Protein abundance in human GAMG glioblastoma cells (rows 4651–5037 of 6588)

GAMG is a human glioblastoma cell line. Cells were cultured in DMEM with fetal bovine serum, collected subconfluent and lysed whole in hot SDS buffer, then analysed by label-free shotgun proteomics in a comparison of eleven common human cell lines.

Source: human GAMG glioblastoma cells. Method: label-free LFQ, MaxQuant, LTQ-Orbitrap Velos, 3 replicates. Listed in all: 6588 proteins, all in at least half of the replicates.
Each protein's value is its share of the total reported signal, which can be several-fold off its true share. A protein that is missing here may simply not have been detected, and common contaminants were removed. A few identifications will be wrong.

- ADCY9 — 13 ppm
- GTF2B — 13 ppm
- WDFY3 — 13 ppm
- CDKN2AIPNL — 13 ppm
- IRF9 — 13 ppm, detected in 2 of 3
- ARHGEF18 — 13 ppm
- MED17 — 13 ppm
- SLC25A20 — 13 ppm
- GJA1 — 13 ppm
- LAMA5 — 13 ppm
- ANKRD28 — 13 ppm
- PQBP1 — 13 ppm
- TFB1M — 13 ppm
- TTI1 — 13 ppm
- IWS1 — 13 ppm
- SOS1 — 13 ppm
- CMIP — 13 ppm
- REXO4 — 13 ppm
- RCOR3 — 13 ppm
- PTRH1 — 13 ppm
- DCLK2 — 13 ppm
- SMARCAD1 — 13 ppm
- CEMIP2 — 13 ppm
- PFKFB4 — 12 ppm
- PRPF18 — 12 ppm
- PEX12 — 12 ppm
- ATG2A — 12 ppm
- KNL1 — 12 ppm
- ELP3 — 12 ppm
- DDX49 — 12 ppm
- ZFYVE21 — 12 ppm
- ARID4B — 12 ppm
- PPAN — 12 ppm
- ADGRG1 — 12 ppm
- STARD3 — 12 ppm
- SDHAF4 — 12 ppm
- RAB27A — 12 ppm
- WASF2 — 12 ppm
- ZNF131 — 12 ppm
- WIPF2 — 12 ppm
- PDXP — 12 ppm
- PPP2R5A — 12 ppm
- PIK3C2B — 12 ppm
- TMEM9 — 12 ppm, detected in 2 of 3
- ITGA6 — 12 ppm
- MGAT1 — 12 ppm
- DUS3L — 12 ppm
- PDE4DIP — 12 ppm
- CDKN2AIP — 12 ppm
- METTL15 — 12 ppm
- GNPTAB — 12 ppm
- BRCA2 — 12 ppm, detected in 2 of 3
- AMOTL1 — 12 ppm, detected in 2 of 3
- C4A — 12 ppm
- DHX33 — 12 ppm
- UCK2 — 12 ppm
- SELENOM — 12 ppm
- CREBBP — 12 ppm
- ARID2 — 12 ppm
- NDUFB11 — 12 ppm
- PLAAT3 — 12 ppm
- EHMT2 — 12 ppm
- YEATS4 — 12 ppm
- C15orf40 — 12 ppm, detected in 2 of 3
- DENND3 — 12 ppm
- DOK1 — 12 ppm
- TMOD2 — 12 ppm
- ARRB1 — 12 ppm
- TERF2 — 12 ppm
- ZFP91 — 12 ppm
- HMGN1 — 12 ppm
- THTPA — 12 ppm
- CWF19L2 — 12 ppm
- GGA3 — 12 ppm
- FOSL2 — 12 ppm
- RPP38 — 12 ppm
- NPR2 — 12 ppm
- WWP2 — 12 ppm
- MRTFB — 12 ppm
- REL — 12 ppm
- TGFBRAP1 — 12 ppm
- HELLS — 12 ppm
- CDC45 — 12 ppm
- HPS5 — 12 ppm
- SETDB1 — 12 ppm
- LRRC58 — 12 ppm
- MROH1 — 12 ppm
- RBM26 — 12 ppm
- AVEN — 12 ppm
- RANBP9 — 12 ppm
- TRIM14 — 12 ppm
- KIF16B — 12 ppm
- MRPL43 — 12 ppm
- STAU2 — 12 ppm
- ZNF800 — 12 ppm
- C3orf38 — 12 ppm
- PRORP — 12 ppm
- POLR3C — 12 ppm
- ABL1 — 12 ppm
- LRSAM1 — 12 ppm
- SIN3B — 12 ppm
- IFT81 — 12 ppm
- BMP1 — 12 ppm
- PPP4R3A — 12 ppm
- RIOX1 — 12 ppm
- TTPAL — 12 ppm
- ARID4A — 12 ppm
- METTL2B — 12 ppm
- CTDP1 — 12 ppm
- SSX2IP — 12 ppm
- MBLAC2 — 12 ppm
- OSBPL6 — 12 ppm
- GALNT1 — 12 ppm
- ASPM — 12 ppm
- SAV1 — 12 ppm
- SIRT3 — 12 ppm
- CAMKK2 — 12 ppm
- FTSJ1 — 12 ppm
- ARHGEF28 — 12 ppm
- AARSD1 — 12 ppm
- ITGA1 — 12 ppm
- ORC5 — 11 ppm
- TMEM14C — 11 ppm, detected in 2 of 3
- DCTN5 — 11 ppm
- GALNT10 — 11 ppm
- POLR1E — 11 ppm
- EEIG2 — 11 ppm
- VKORC1 — 11 ppm
- SERPINB8 — 11 ppm
- IQSEC1 — 11 ppm
- STRN4 — 11 ppm
- TMEM263 — 11 ppm
- INTS6 — 11 ppm
- OXSM — 11 ppm
- COMMD6 — 11 ppm
- ACTR8 — 11 ppm
- TNIP1 — 11 ppm
- AMZ2 — 11 ppm
- UBE2Q1 — 11 ppm
- YTHDC1 — 11 ppm
- SYK — 11 ppm, detected in 2 of 3
- CGNL1 — 11 ppm
- GPSM1 — 11 ppm, detected in 2 of 3
- RNF126 — 11 ppm
- TUBGCP4 — 11 ppm
- DOCK9 — 11 ppm
- RDH13 — 11 ppm
- TSPAN9 — 11 ppm, detected in 2 of 3
- TRMT61B — 11 ppm
- NOCT — 11 ppm
- RPP14 — 11 ppm, detected in 2 of 3
- PRKCD — 11 ppm
- MB21D2 — 11 ppm
- XXYLT1 — 11 ppm
- PEX1 — 11 ppm, detected in 2 of 3
- SAP30BP — 11 ppm
- RNF13 — 11 ppm
- ISCU — 11 ppm
- AFF4 — 11 ppm
- UBE3B — 11 ppm
- DNAJC19 — 11 ppm
- LETMD1 — 11 ppm
- MYO10 — 11 ppm
- TSPYL1 — 11 ppm, detected in 2 of 3
- FUNDC2 — 11 ppm
- STK3 — 11 ppm
- RWDD4 — 11 ppm, detected in 2 of 3
- ACAD11 — 11 ppm
- CXXC1 — 11 ppm
- RGPD3 — 11 ppm
- PIK3R1 — 11 ppm
- HCFC2 — 11 ppm
- ACTR5 — 11 ppm
- SCARB1 — 11 ppm
- ATP11A — 11 ppm
- RNF31 — 11 ppm
- IRS2 — 11 ppm
- LSM3 — 11 ppm
- SLC2A6 — 11 ppm
- ETHE1 — 11 ppm
- ILRUN — 11 ppm, detected in 2 of 3
- KIDINS220 — 11 ppm
- FAM177A1 — 11 ppm
- FAM193A — 11 ppm
- ABHD17B — 11 ppm
- CTSC — 11 ppm
- CARS2 — 11 ppm
- PRPS2 — 11 ppm
- CCDC43 — 11 ppm
- S100A16 — 11 ppm
- C1GALT1 — 11 ppm
- PARL — 11 ppm
- VEZT — 11 ppm
- SBF2 — 11 ppm
- ZFYVE1 — 11 ppm
- PDCD2L — 11 ppm
- LRP10 — 11 ppm
- SLC25A40 — 11 ppm
- SHKBP1 — 11 ppm
- STX10 — 11 ppm
- RBMXL1 — 11 ppm
- EXOSC6 — 11 ppm
- CDK17 — 11 ppm
- MTMR10 — 11 ppm
- COQ9 — 11 ppm
- RAF1 — 11 ppm
- TSEN2 — 11 ppm
- SIRT5 — 11 ppm
- UXS1 — 11 ppm
- AP5M1 — 11 ppm
- SYNGR2 — 11 ppm, detected in 2 of 3
- DNAJB2 — 11 ppm
- CYLD — 11 ppm
- RPRD2 — 11 ppm
- RETREG2 — 11 ppm
- SPAG7 — 11 ppm
- SLC38A9 — 11 ppm, detected in 2 of 3
- EXOC6 — 11 ppm
- PYM1 — 11 ppm
- ITPK1 — 11 ppm
- BRAF — 11 ppm
- ACTR6 — 11 ppm
- ALG8 — 11 ppm
- CHST11 — 11 ppm, detected in 2 of 3
- SLC29A1 — 11 ppm
- IRF2BP2 — 11 ppm
- NDUFA2 — 11 ppm
- CLK4 — 11 ppm
- GDAP2 — 11 ppm
- POLR2L — 11 ppm
- TRAFD1 — 11 ppm
- ANKZF1 — 11 ppm
- ANK2 — 11 ppm
- TGOLN2 — 11 ppm, detected in 2 of 3
- ESPN — 11 ppm, detected in 2 of 3
- SCRN2 — 11 ppm, detected in 2 of 3
- NIN — 10 ppm
- ZNG1A/ZNG1B/ZNG1C/… — 10 ppm, detected in 2 of 3
- ABLIM1 — 10 ppm
- PPIG — 10 ppm
- CDC37L1 — 10 ppm
- AP4E1 — 10 ppm
- MIGA1 — 10 ppm
- NTAQ1 — 10 ppm
- FBXO3 — 10 ppm
- GAS2 — 10 ppm
- NDUFV3 — 10 ppm
- SLC25A18 — 10 ppm
- RNF113A — 10 ppm
- FARP2 — 10 ppm
- SNTA1 — 10 ppm
- BPGM — 10 ppm
- GPN2 — 10 ppm
- NSD2 — 10 ppm
- EPB41L5 — 10 ppm
- TRMT61A — 10 ppm
- PAK4 — 10 ppm
- NMRAL1 — 10 ppm
- CAAP1 — 10 ppm
- TMEM201 — 10 ppm
- RAB3D — 10 ppm
- FAT1 — 10 ppm
- FGD4 — 10 ppm, detected in 2 of 3
- TRIM11 — 10 ppm
- TSEN15 — 10 ppm
- PLCD3 — 10 ppm
- AP3M2 — 10 ppm
- SLC6A8 — 10 ppm
- TOM1L2 — 10 ppm
- PORCN — 10 ppm, detected in 2 of 3
- TTC14 — 10 ppm
- SAMD4B — 10 ppm
- FBXO6 — 10 ppm
- SMURF2 — 10 ppm
- GIGYF1 — 10 ppm
- CETN3 — 10 ppm
- FAM107B — 10 ppm
- SERINC5 — 10 ppm, detected in 2 of 3
- PPP1CC — 10 ppm
- MED9 — 10 ppm
- TMEM135 — 10 ppm
- TCF20 — 10 ppm
- PHF8 — 10 ppm
- CCDC88C — 10 ppm
- ZNRF2 — 10 ppm
- AGPAT2 — 10 ppm, detected in 2 of 3
- SNX15 — 10 ppm
- PI4K2B — 10 ppm
- PARG — 10 ppm
- TUBGCP6 — 10 ppm
- TERF2IP — 10 ppm
- BCKDK — 10 ppm
- TRIM3 — 10 ppm
- CERCAM — 10 ppm
- RMND5A — 10 ppm
- JAM3 — 10 ppm
- RAD17 — 10 ppm
- LDLRAP1 — 10 ppm
- GABARAPL1 — 10 ppm, detected in 2 of 3
- ZMYM2 — 10 ppm
- RSPRY1 — 10 ppm
- DFFA — 10 ppm
- RTN4IP1 — 10 ppm
- RABL2A/RABL2B — 10 ppm
- KIAA0319L — 10 ppm
- SERPINB9 — 10 ppm
- TTL — 10 ppm
- MAP1A — 9.9 ppm
- RSRC2 — 9.9 ppm
- KIF14 — 9.9 ppm
- TRMT2A — 9.9 ppm
- SLC35F6 — 9.9 ppm, detected in 2 of 3
- CHMP1A — 9.9 ppm
- TES — 9.9 ppm
- N4BP2L2 — 9.9 ppm
- ZNF592 — 9.9 ppm
- KDM4B — 9.9 ppm, detected in 2 of 3
- MRPL57 — 9.9 ppm, detected in 2 of 3
- KATNAL1 — 9.8 ppm
- ACSS1 — 9.8 ppm
- EHMT1 — 9.8 ppm
- HAX1 — 9.8 ppm
- COA6 — 9.8 ppm
- MUL1 — 9.8 ppm
- RASA2 — 9.8 ppm
- AUP1 — 9.8 ppm
- KMT2D — 9.8 ppm
- C1GALT1C1 — 9.8 ppm
- GINS3 — 9.8 ppm
- TRIP4 — 9.8 ppm
- QPRT — 9.7 ppm
- KMT2C — 9.7 ppm
- FBXO21 — 9.7 ppm, detected in 2 of 3
- ANTXR2 — 9.7 ppm
- KIF20A — 9.7 ppm
- CPEB4 — 9.7 ppm
- SCAF4 — 9.7 ppm
- SELENBP1 — 9.7 ppm
- MRPL14 — 9.7 ppm
- FXR2 — 9.7 ppm
- NDUFB5 — 9.7 ppm
- CHST14 — 9.7 ppm
- ETV6 — 9.6 ppm
- RBPJ — 9.6 ppm
- UBE2A — 9.6 ppm, detected in 2 of 3
- USP40 — 9.6 ppm
- TTC5 — 9.6 ppm
- KIAA1671 — 9.6 ppm
- TGFB2 — 9.6 ppm
- MRPL23 — 9.6 ppm
- RETREG3 — 9.6 ppm
- ZYG11B — 9.6 ppm
- UCK1 — 9.6 ppm, detected in 2 of 3
- ATP11C — 9.5 ppm
- RFX1 — 9.5 ppm
- CHD7 — 9.5 ppm
- MARK3 — 9.5 ppm, detected in 2 of 3
- KIAA2013 — 9.5 ppm
- ISCA1 — 9.5 ppm
- DDX51 — 9.5 ppm
- SDHD — 9.5 ppm
- PINX1 — 9.5 ppm
- MSI1 — 9.5 ppm
- ACP6 — 9.5 ppm
- MAP3K7 — 9.5 ppm
- WDR4 — 9.5 ppm
- IFT172 — 9.5 ppm, detected in 2 of 3
- TRMU — 9.5 ppm
- MELTF — 9.5 ppm
- MRPL30 — 9.5 ppm, detected in 2 of 3
- DEF6 — 9.4 ppm
- FRMD8 — 9.4 ppm
- LRCH4 — 9.4 ppm
- BOD1L1 — 9.4 ppm
- ADCK1 — 9.4 ppm
- QTRT1 — 9.4 ppm
- LSM5 — 9.4 ppm
- FBXW8 — 9.4 ppm
- CENPB — 9.4 ppm
- OTUD7B — 9.4 ppm
- SLC44A2 — 9.4 ppm
- UBE2T — 9.4 ppm
- SPAST — 9.3 ppm
- BDH1 — 9.3 ppm
- GINS2 — 9.3 ppm
- C8orf82 — 9.3 ppm
- INTS7 — 9.3 ppm